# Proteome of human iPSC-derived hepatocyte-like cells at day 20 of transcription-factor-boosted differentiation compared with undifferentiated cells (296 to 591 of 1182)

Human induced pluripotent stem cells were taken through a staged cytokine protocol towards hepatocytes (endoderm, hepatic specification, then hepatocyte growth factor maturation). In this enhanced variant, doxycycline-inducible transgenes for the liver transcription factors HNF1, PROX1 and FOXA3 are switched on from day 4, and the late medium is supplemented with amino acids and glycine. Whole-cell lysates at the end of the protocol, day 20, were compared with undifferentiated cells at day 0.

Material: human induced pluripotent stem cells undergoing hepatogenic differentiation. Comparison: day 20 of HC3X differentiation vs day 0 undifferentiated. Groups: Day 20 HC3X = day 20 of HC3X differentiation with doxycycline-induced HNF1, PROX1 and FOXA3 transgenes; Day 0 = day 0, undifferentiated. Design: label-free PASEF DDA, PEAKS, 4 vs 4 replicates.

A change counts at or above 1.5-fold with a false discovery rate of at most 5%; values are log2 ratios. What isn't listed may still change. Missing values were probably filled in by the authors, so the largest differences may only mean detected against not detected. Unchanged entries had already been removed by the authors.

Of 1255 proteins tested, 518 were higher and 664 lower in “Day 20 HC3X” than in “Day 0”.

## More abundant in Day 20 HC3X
Surfeit 4 (SURF4) [Q5T8U5]: +2.1; Ceramide synthase 2 (CERS2) [Q96G23]: +2.1; F-box only protein 2 (FBXO2) [A0A286YF37]: +2.1; Plasma membrane calcium-transporting ATPase 1 (ATP2B1) [P20020]: +2.0; Mitogen-activated protein kinase (MAPK3) [L7RXH5]: +2.0; Na(+)/H(+) exchange regulatory cofactor NHE-RF1 (NHERF1) [O14745]: +2.0; Phosphoacetylglucosamine mutase (PGM3) [O95394]: +2.0; Sterol carrier protein 2 (SCP2) [P22307]: +2.0; Carnitine O-palmitoyltransferase 2, mitochondrial (CPT2) [P23786]: +2.0; cDNA FLJ96419 highly similar to Homo sapiens fructosamine-3-kinase-related protein (FN3KRP) mRNA (B2RD19): +2.0; Prominin-1 (PROM1) [O43490]: +2.0; Enoyl-CoA delta isomerase 1, mitochondrial (ECI1) [P42126]: +2.0; Protein kinase cAMP-dependent regulatory type II alpha isoform 1 (PRKAR2A) [A0A0S2Z472]: +2.0; SCARB1 protein (SCARB1) [B7ZKQ9]: +2.0; Lipoamide acyltransferase component of branched-chain alpha-keto acid dehydrogenase complex, mitochondrial (DBT) [P11182]: +2.0; Filamin-B (FLNB) [O75369]: +2.0; Cysteine and glycine-rich protein 1 (CSRP1) [P21291]: +2.0; Mitochondrial fission 1 protein (FIS1) [Q9Y3D6]: +2.0; Serpin B6 (SERPINB6) [P35237]: +2.0; Coronin-1C (CORO1C) [Q9ULV4]: +2.0; Catechol O-methyltransferase (COMT) [P21964]: +2.0; Dolichyl-phosphate beta-glucosyltransferase (ALG5) [Q9Y673]: +1.9; 14 kDa phosphohistidine phosphatase (PHPT1) [Q9NRX4]: +1.9; Prelamin-A/C (LMNA) [P02545]: +1.9.
Fructose-bisphosphate aldolase C (ALDOC) [P09972]: +1.9; Epididymis secretory sperm binding protein (PRDX3) [A0A384MTR2]: +1.9; Glycogen phosphorylase, liver form (PYGL) [P06737]: +1.9; Annexin A5 (ANXA5) [P08758]: +1.9; Pyridoxal kinase (PDXK) [O00764]: +1.9; Alpha-actinin-4 (ACTN4) [O43707]: +1.9; Mevalonate kinase (MVK) [F5H8H2]: +1.9; CSTB protein (CSTB) [Q76LA1]: +1.9; cDNA FLJ61158 highly similar to ADP-ribosylation factor-like protein 8B (B4DQT8): +1.9; cDNA FLJ56092 highly similar to Pentatricopeptide repeat protein 1 (B4DJ38): +1.9; Alpha-mannosidase (Q59E90): +1.8; Bcl-2-like protein 13 (BCL2L13) [Q9BXK5]: +1.8; NPC intracellular cholesterol transporter 2 (NPC2) [E7EMS2]: +1.8; Isochorismatase domain-containing protein 1 (ISOC1) [Q96CN7]: +1.8; Cytoskeleton-associated protein 4 (CKAP4) [Q07065]: +1.8; AP complex subunit sigma (AP1S1) [A0A2R8YGH5]: +1.8; 2-oxoisovalerate dehydrogenase subunit alpha (F5H5P2): +1.8; Glycogen [starch] synthase, muscle (GYS1) [P13807]: +1.8; Sideroflexin-1 (SFXN1) [Q9H9B4]: +1.8; Synaptic vesicle membrane protein VAT-1 homolog (VAT1) [Q99536]: +1.8; Glutathione S-transferase 3, mitochondrial (MGST3) [O14880]: +1.8; Phosphatidylethanolamine-binding protein 1 (PEBP1) [P30086]: +1.7; Ras-related protein Rap-2c (RAP2C) [Q9Y3L5]: +1.7; Acyl-coenzyme A thioesterase 9, mitochondrial (ACOT9) [Q9Y305]: +1.7.
Phosphopentomutase (PGM2) [Q96G03]: +1.7; 2'-deoxynucleoside 5'-phosphate N-hydrolase 1 (DNPH1) [H0Y8X4]: +1.7; Phosphoglucomutase-1 (PGM1) [P36871]: +1.7; Isoleucine--tRNA ligase, mitochondrial (IARS2) [Q9NSE4]: +1.7; Torsin-1A-interacting protein 1 (TOR1AIP1) [Q5JTV8]: +1.7; Vesicle-fusing ATPase (NSF) [P46459]: +1.7; Glutathione reductase, mitochondrial (GSR) [P00390]: +1.7; Endoplasmic reticulum resident protein 44 (ERP44) [Q9BS26]: +1.7; Tubulin beta-4A chain (TUBB4A) [P04350]: +1.7; Mitochondrial proton/calcium exchanger protein (LETM1) [O95202]: +1.7; Mitochondrial 2-oxoglutarate/malate carrier protein (SLC25A11) [I3L1P8]: +1.7; Aldehyde dehydrogenase family 3 member A2 (ALDH3A2) [P51648]: +1.7; Glutaredoxin-related protein 5, mitochondrial (GLRX5) [Q86SX6]: +1.7; Aminopeptidase B (RNPEP) [Q9H4A4]: +1.7; Deoxynucleoside triphosphate triphosphohydrolase SAMHD1 (SAMHD1) [Q9Y3Z3]: +1.7; Xaa-Pro aminopeptidase 1 (XPNPEP1) [Q9NQW7]: +1.7; cDNA FLJ54018 highly similar to PDZ and LIM domain protein 5 (B7Z481): +1.7; Phosphoenolpyruvate carboxykinase [GTP], mitochondrial (PCK2) [Q16822]: +1.7; Non-selective voltage-gated ion channel VDAC1 (VDAC1) [P21796]: +1.7; Heterochromatin protein 1-binding protein 3 (HP1BP3) [Q5SSJ5]: +1.7; Utrophin (UTRN) [P46939]: +1.7; Receptor expression-enhancing protein 5 (REEP5) [Q00765]: +1.6; Endoplasmic reticulum-Golgi intermediate compartment protein 1 (ERGIC1) [Q969X5]: +1.6; Oxygen-dependent coproporphyrinogen-III oxidase, mitochondrial (CPOX) [P36551]: +1.6.
IQ motif containing GTPase activating protein 2 isoform CRA_b (IQGAP2) [A0A024RAJ8]: +1.6; V-type proton ATPase subunit E 1 (ATP6V1E1) [P36543]: +1.6; Damage-control phosphatase ARMT1 (ARMT1) [Q9H993]: +1.6; DnaJ homolog subfamily C member 3 (DNAJC3) [Q13217]: +1.6; Amylo-1 6-glucosidase 4-alpha-glucanotransferase (Glycogen debranching enzyme glycogen storage disease type III) isoform CRA_b (AGL) [A0A0S2A4E4]: +1.6; Syndecan-1 (SDC1) [P18827]: +1.6; RNA 3'-terminal phosphate cyclase (RTCA) [O00442]: +1.6; 7-dehydrocholesterol reductase (DHCR7) [Q9UBM7]: +1.6; Isochorismatase domain-containing protein 2 (ISOC2) [Q96AB3]: +1.6; 6-phosphogluconolactonase (PGLS) [O95336]: +1.6; NAD(P)H-hydrate epimerase (NAXE) [Q8NCW5]: +1.6; EH domain-containing protein 1 (EHD1) [A0A024R571]: +1.6; V-type proton ATPase subunit G (ATP6V1G1) [A0A024R883]: +1.6; Alpha-ketoglutarate dehydrogenase component 4 (KGD4) [P82909]: +1.6; Succinate--CoA ligase (SUCLA2) [E5KS55]: +1.6; D-dopachrome decarboxylase (DDT) [P30046]: +1.6; Translocon-associated protein subunit alpha (SSR1) [P43307]: +1.6; Solute carrier family 39 member 14 isoform 4 (SLC39A14) [A0A0S2Z5C8]: +1.5; Keratin, type II cytoskeletal 8 (KRT8) [P05787]: +1.5; Delta-1-pyrroline-5-carboxylate synthase (ALDH18A1) [P54886]: +1.5; Quinone oxidoreductase (CRYZ) [Q08257]: +1.5; Glutathione synthetase (GSS) [P48637]: +1.5; Early endosome antigen 1 (EEA1) [Q15075]: +1.5; Adducin 3 (Gamma) isoform CRA_a (ADD3) [Q5VU08]: +1.5.
Diablo IAP-binding mitochondrial protein (DIABLO) [Q9NR28]: +1.5; Protein YIPF5 (YIPF5) [Q969M3]: +1.5; 2-oxoisovalerate dehydrogenase subunit beta, mitochondrial (BCKDHB) [P21953]: +1.5; Translational activator of cytochrome c oxidase 1 (TACO1) [Q9BSH4]: +1.5; V-type proton ATPase subunit B, brain isoform (ATP6V1B2) [P21281]: +1.5; Lysophosphatidylserine lipase ABHD12 (ABHD12) [Q8N2K0]: +1.5; Fumarate hydratase, mitochondrial (FH) [P07954]: +1.5; Isocitrate dehydrogenase [NAD] subunit beta, mitochondrial (IDH3B) [O43837]: +1.5; Cytosolic purine 5'-nucleotidase (NT5C2) [P49902]: +1.5; Adaptor-related protein complex 1 mu 1 subunit isoform CRA_a (AP1M1) [A0A024R7K8]: +1.5; Aspartate aminotransferase (GOT2) [A0A024R6W0]: +1.5; Transmembrane emp24 domain-containing protein 7 (TMED7) [Q9Y3B3]: +1.5; Diphosphomevalonate decarboxylase (MVD) [P53602]: +1.5; Pseudouridine-5'-phosphatase (PUDP) [Q08623]: +1.5; Core histone macro-H2A.1 (MACROH2A1) [O75367]: +1.4; SEC24 related gene family member C (S. cerevisiae) isoform CRA_a (SEC24C) [A0A024QZM6]: +1.4; Dihydrolipoamide S-succinyltransferase (E2 component of 2-oxo-glutarate complex) isoform CRA_a (DLST) [A0A024R6C9]: +1.4; 2-oxoglutarate dehydrogenase complex component E1 (OGDH) [Q02218]: +1.4; Quinone oxidoreductase PIG3 (TP53I3) [Q53FA7]: +1.4; ATP synthase subunit gamma (B4DL14): +1.4; V-type proton ATPase subunit (ATP6V0D1) [F5GYQ1]: +1.4; Peroxiredoxin-5, mitochondrial (PRDX5) [P30044]: +1.4; ERO1-like protein alpha (ERO1A) [Q96HE7]: +1.4; Mitochondrial adenyl nucleotide antiporter SLC25A24 (SLC25A24) [Q6NUK1]: +1.4.
V-type proton ATPase catalytic subunit A (ATP6V1A) [P38606]: +1.4; Calpain small subunit 1 (CAPNS1) [P04632]: +1.4; Very long-chain specific acyl-CoA dehydrogenase, mitochondrial (ACADVL) [P49748]: +1.4; Annexin A7 (ANXA7) [P20073]: +1.4; Ras-related protein Rab-1A (RAB1A) [P62820]: +1.4; Coatomer subunit gamma-1 (COPG1) [Q9Y678]: +1.4; Maleylacetoacetate isomerase (GSTZ1) [G3V5T0]: +1.4; Phosphoserine phosphatase (PSPH) [P78330]: +1.4; Calpain 5 isoform CRA_c (CAPN5) [A0A140VKH4]: +1.4; Isopentenyl-diphosphate Delta-isomerase 1 (IDI1) [Q13907]: +1.4; LIM domain and actin-binding protein 1 (LIMA1) [Q9UHB6]: +1.4; Peroxiredoxin-6 (PRDX6) [P30041]: +1.4; N-acetylneuraminate-9-phosphate synthase (NANS) [Q9NR45]: +1.4; Talin-2 (TLN2) [Q9Y4G6]: +1.3; Transmembrane emp24 domain-containing protein 9 (TMED9) [Q9BVK6]: +1.3; GTPase activating protein and VPS9 domains 1 isoform CRA_b (GAPVD1) [A0A024R862]: +1.3; Actin-related protein 2/3 complex subunit (ARPC1B) [A4D275]: +1.3; Ras-related protein Rab-14 (RAB14) [P61106]: +1.3; ADP-ribosylation factor 4 (ARF4) [P18085]: +1.3; Rho-associated protein kinase (ROCK1) [D9ZGF8]: +1.3; 3-hydroxyisobutyryl-CoA hydrolase, mitochondrial (HIBCH) [Q6NVY1]: +1.3; Membrane-associated progesterone receptor component 2 (PGRMC2) [O15173]: +1.3; Aspartate aminotransferase, cytoplasmic (GOT1) [P17174]: +1.3; Protein PRRC1 (PRRC1) [Q96M27]: +1.3.
Protein TFG (TFG) [Q92734]: +1.3; Anoctamin-10 (ANO10) [Q9NW15]: +1.3; Solute carrier family 25 (Mitochondrial carrier phosphate carrier) member 3 isoform CRA_a (SLC25A3) [A0A024RBE8]: +1.3.

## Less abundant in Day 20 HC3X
Nucleolin isoform CRA_b (NCL) [A0A024R4A0]: -2.0; Protein MAK16 homolog (MAK16) [Q9BXY0]: -2.0; Pyrroline-5-carboxylate reductase (PYCR2) [A0A0S2Z5U6]: -2.0; Nucleosome assembly protein 1-like 1 (NAP1L1) [P55209]: -2.0; Coiled-coil domain-containing protein 124 (CCDC124) [Q96CT7]: -2.0; Serine/arginine-rich splicing factor 5 (SRSF5) [Q13243]: -2.0; RNA-binding protein 3 (RBM3) [P98179]: -2.0; Integrin beta-5 (ITGB5) [P18084]: -2.0; Pleiotropic regulator 1 (PLRG1) [O43660]: -2.0.
Cytoskeleton-associated protein 5 (CKAP5) [Q14008]: -2.0; Polymerase delta-interacting protein 3 (POLDIP3) [F6VRR5]: -2.0; DNA topoisomerase 1 (TOP1) [P11387]: -2.0; Small ubiquitin-related modifier 1 (SUMO1) [B8ZZN6]: -1.9; Replication protein A 70 kDa DNA-binding subunit (RPA1) [P27694]: -1.9; FARSB protein (FARSB) [Q9BR63]: -1.9; Protein SGT1 homolog (SUGT1) [Q9Y2Z0]: -1.9; Nuclear mitotic apparatus protein 1 isoform CRA_a (NUMA1) [A0A024R5M9]: -1.9; PHD finger-like domain-containing protein 5A (PHF5A) [Q7RTV0]: -1.9.
Glutaredoxin-3 (GLRX3) [O76003]: -1.9; Structural maintenance of chromosomes protein (SMC3) [Q86VX4]: -1.9; Structural maintenance of chromosomes protein 1A (SMC1A) [Q14683]: -1.9; Ribose-phosphate pyrophosphokinase 1 (PRPS1) [B1ALA9]: -1.9; Exportin-2 (CSE1L) [P55060]: -1.9; Eukaryotic translation initiation factor 1A, X-chromosomal (EIF1AX) [P47813]: -1.9; pre-rRNA 2'-O-ribose RNA methyltransferase FTSJ3 (FTSJ3) [Q8IY81]: -1.9; Chromobox homolog 3 (HP1 gamma homolog Drosophila) (CBX3) [A4D177]: -1.9; Angio-associated migratory cell protein (AAMP) [C9JG97]: -1.9.
ATP-dependent RNA helicase DDX39A (DDX39A) [O00148]: -1.8; Pre-mRNA-processing factor 40 homolog A (PRPF40A) [O75400]: -1.8; Mitotic checkpoint protein BUB3 (BUB3) [O43684]: -1.8; Alkaline phosphatase (ALPL) [A0A024RAG0]: -1.8; Transcription and mRNA export factor ENY2 (ENY2) [A0A024R9D9]: -1.8; SCC-112 protein isoform CRA_b (PDS5A) [G1UI16]: -1.8; Zinc finger Ran-binding domain-containing protein 2 (ZRANB2) [O95218]: -1.8; Methionine aminopeptidase 1 (METAP1) [P53582]: -1.8; PEST proteolytic signal-containing nuclear protein (PCNP) [Q8WW12]: -1.8.
Large proline-rich protein BAG6 (BAG6) [A0A0G2JK23]: -1.8; RNA-binding protein 39 (RBM39) [Q14498]: -1.8; WD repeat-containing protein 5 (WDR5) [P61964]: -1.8; Small ribosomal subunit protein eS12 (RPS12) [P25398]: -1.8; Syndecan binding protein (Syntenin) isoform CRA_c (SDCBP) [A0A024R7Z5]: -1.8; Histone-binding protein RBBP7 (RBBP7) [Q16576]: -1.8; Bifunctional purine biosynthesis protein ATIC (ATIC) [P31939]: -1.8; High mobility group protein HMG-I/HMG-Y (HMGA1) [P17096]: -1.8; Cell division cycle 5-like protein (CDC5L) [Q99459]: -1.8.
Methylosome protein WDR77 (WDR77) [Q9BQA1]: -1.8; Eukaryotic translation initiation factor 4 gamma 2 (EIF4G2) [P78344]: -1.8; RNA cytosine C(5)-methyltransferase NSUN2 (NSUN2) [Q08J23]: -1.8; Eukaryotic initiation factor 4A-III (EIF4A3) [P38919]: -1.8; Heterogeneous nuclear ribonucleoprotein L-like (HNRNPLL) [D6W592]: -1.8; Proteasome adapter and scaffold protein ECM29 (ECPAS) [Q5VYK3]: -1.8; Isoleucine--tRNA ligase, cytoplasmic (IARS1) [P41252]: -1.8; Endothelial differentiation-related factor 1 (EDF1) [O60869]: -1.8; KH domain-containing RNA-binding protein QKI (QKI) [Q96PU8]: -1.8.
Large neutral amino acids transporter small subunit 1 (SLC7A5) [Q01650]: -1.8; Heterogeneous nuclear ribonucleoprotein H (HNRNPH1) [P31943]: -1.8; cDNA FLJ58174 highly similar to WW domain-binding protein 11 (B4DMD3): -1.8; N-alpha-acetyltransferase 10 (NAA10) [P41227]: -1.8; ATP-dependent RNA helicase A (DHX9) [Q08211]: -1.8; Splicing factor, proline- and glutamine-rich (SFPQ) [P23246]: -1.8; U2 small nuclear ribonucleoprotein A' (SNRPA1) [P09661]: -1.8; Pinin (PNN) [Q9H307]: -1.8; Luc7-like protein 3 (LUC7L3) [O95232]: -1.8.
Lamin-B1 (LMNB1) [P20700]: -1.8; Tubulin tyrosine ligase-like family member 12 isoform CRA_a (TTLL12) [A0A024R4U3]: -1.8; Prostaglandin E synthase 3 (Cytosolic) isoform CRA_c (PTGES3) [B3KUY2]: -1.8; Splicing factor 3B subunit 1 (SF3B1) [O75533]: -1.7; rRNA 2'-O-methyltransferase fibrillarin (FBL) [P22087]: -1.7; Exportin-1 (XPO1) [O14980]: -1.7; Tyrosine--tRNA ligase, cytoplasmic (YARS1) [P54577]: -1.7; Scaffold attachment factor B1 (SAFB) [Q15424]: -1.7; Calcium homeostasis endoplasmic reticulum protein (CHERP) [J3QK89]: -1.7.
Centromere/kinetochore protein zw10 homolog (ZW10) [O43264]: -1.7; Lamina-associated polypeptide 2, isoform alpha (TMPO) [P42166]: -1.7; SWI/SNF complex subunit SMARCC1 (SMARCC1) [Q92922]: -1.7; Cullin-4A (CUL4A) [Q13619]: -1.7; Chromobox protein homolog 1 (CBX1) [J3KS05]: -1.7; Nucleoporin Nup37 (NUP37) [Q8NFH4]: -1.7; Nucleophosmin (NPM1) [P06748]: -1.7; Actin-like protein 6A (ACTL6A) [O96019]: -1.7; Small ribosomal subunit protein eS24 (RPS24) [P62847]: -1.7.
TAR DNA-binding protein 43 (TARDBP) [Q13148]: -1.7; Testis-expressed protein 10 (TEX10) [Q9NXF1]: -1.7; Activator of 90 kDa heat shock protein ATPase homolog 1 (AHSA1) [O95433]: -1.7; Protein LSM12 (LSM12) [Q3MHD2]: -1.7; Nucleolar protein 58 (NOP58) [Q9Y2X3]: -1.7; Stearoyl-CoA desaturase (SCD) [O00767]: -1.7; Splicing factor 3A subunit 3 (SF3A3) [Q12874]: -1.7; Interleukin enhancer-binding factor 2 (ILF2) [Q12905]: -1.7; Filamin-A (FLNA) [P21333]: -1.7.
Creatine kinase U-type, mitochondrial (CKMT1A) [P12532]: -1.6; Ubiquilin-2 (UBQLN2) [Q9UHD9]: -1.6; Heterogeneous nuclear ribonucleoprotein D-like (HNRNPDL) [A0A087WUK2]: -1.6; cDNA FLJ76303 highly similar to Homo sapiens armadillo repeat containing X-linked 2 (ARMCX2) mRNA (A8K5M7): -1.6; Chromobox protein homolog 5 (CBX5) [P45973]: -1.6; Spermidine synthase (SRM) [P19623]: -1.6; Nuclear cap binding protein subunit 1 80kDa isoform CRA_a (NCBP1) [A0A024R179]: -1.6; Casein kinase II subunit alpha (CSNK2A1) [E7EU96]: -1.6; N-alpha-acetyltransferase 50 (NAA50) [Q9GZZ1]: -1.6.
PRKC apoptosis WT1 regulator protein (PAWR) [Q96IZ0]: -1.6; Nucleoside diphosphate kinase A (NME1) [P15531]: -1.6; Cancer-related nucleoside-triphosphatase (NTPCR) [Q9BSD7]: -1.6; H/ACA ribonucleoprotein complex subunit 2 (NHP2) [Q9NX24]: -1.6; 28 kDa heat- and acid-stable phosphoprotein (PDAP1) [Q13442]: -1.6; Serine/arginine repetitive matrix 1 isoform 1 (SRRM1) [A0A0S2Z4W1]: -1.6; U5 small nuclear ribonucleoprotein 40 kDa protein (SNRNP40) [Q96DI7]: -1.6; Nuclear pore complex protein Nup153 (NUP153) [P49790]: -1.6; High mobility group protein B1 (HMGB1) [P09429]: -1.6.
Pre-mRNA-processing factor 19 (PRPF19) [Q9UMS4]: -1.6; Eukaryotic translation initiation factor 3 subunit M (EIF3M) [Q7L2H7]: -1.6; Splicing factor 3B subunit 3 (SF3B3) [Q15393]: -1.6; Jupiter microtubule associated homolog 2 (JPT2) [Q9H910]: -1.6; Transforming growth factor beta regulator 4 isoform CRA_b (TBRG4) [D3DVL7]: -1.6; Small ribosomal subunit protein eS25 (RPS25) [P62851]: -1.6; Inactive tyrosine-protein kinase 7 (PTK7) [Q13308]: -1.6; Leucine-rich PPR motif-containing protein, mitochondrial (LRPPRC) [P42704]: -1.6; Cyclin-dependent kinase 11B (CDK11B) [A0A0D9SER5]: -1.6.
Peptidylprolyl isomerase (FKBP5) [Q2TA84]: -1.6; cDNA FLJ93125 highly similar to Homo sapiens cleavage and polyadenylation specific factor 5 25 kDa(CPSF5) mRNA (B2R6U8): -1.6; Breast carcinoma amplified sequence 2 (BCAS2) [B2R7W3]: -1.6; Anamorsin (CIAPIN1) [Q6FI81]: -1.6; T-complex protein 1 subunit beta (CCT2) [P78371]: -1.6; Zinc finger CCCH domain-containing protein 18 (ZC3H18) [E7ERS3]: -1.6; U1 small nuclear ribonucleoprotein C (SNRPC) [P09234]: -1.6; Ran-binding protein 3 (RANBP3) [Q9H6Z4]: -1.5; Eukaryotic translation initiation factor 3 subunit K (EIF3K) [Q9UBQ5]: -1.5.
WD40 repeat-containing protein SMU1 (SMU1) [A0MNN4]: -1.5; 40S ribosomal protein S26 (RPS26) [A0A024RB14]: -1.5; Eukaryotic translation initiation factor 3 subunit J (EIF3J) [O75822]: -1.5; Small nuclear ribonucleoprotein Sm D2 (SNRPD2) [P62316]: -1.5; RNA-binding protein with serine-rich domain 1 (RNPS1) [H3BMM9]: -1.5; T-complex protein 1 subunit theta (CCT8) [P50990]: -1.5; Ribosomal protein L30 isoform CRA_b (RPL30) [A0A024R9D3]: -1.5; 40S ribosomal protein S14 (RPS14) [A0A2R8Y811]: -1.5; Beta-catenin-like protein 1 (CTNNBL1) [Q8WYA6]: -1.5.
Small ribosomal subunit protein eS19 (RPS19) [P39019]: -1.5; Small ribosomal subunit protein uS3 (RPS3) [P23396]: -1.5; Splicing factor 3A subunit 2 (SF3A2) [Q15428]: -1.5; Eukaryotic translation initiation factor 5B (EIF5B) [O60841]: -1.5; Tubulin-folding cofactor B (TBCB) [A0A494C0X0]: -1.5; KH domain-containing, RNA-binding, signal transduction-associated protein 1 (KHDRBS1) [Q07666]: -1.5; Ribonucloprotein (SNU13) [A0A3B3IUA2]: -1.5; DNA-directed RNA polymerase subunit beta (POLR2B) [C9J2Y9]: -1.5; Splicing factor U2AF 35 kDa subunit (U2AF1) [Q01081]: -1.5.
GRB10-interacting GYF protein 2 (GIGYF2) [Q6Y7W6]: -1.5; DnaJ homolog subfamily C member 9 (DNAJC9) [Q8WXX5]: -1.5; Ubiquitin carboxyl-terminal hydrolase 39 (USP39) [Q53GS9]: -1.5; U5 small nuclear ribonucleoprotein 200 kDa helicase (SNRNP200) [O75643]: -1.5; Small nuclear ribonucleoprotein F (SNRPF) [P62306]: -1.5.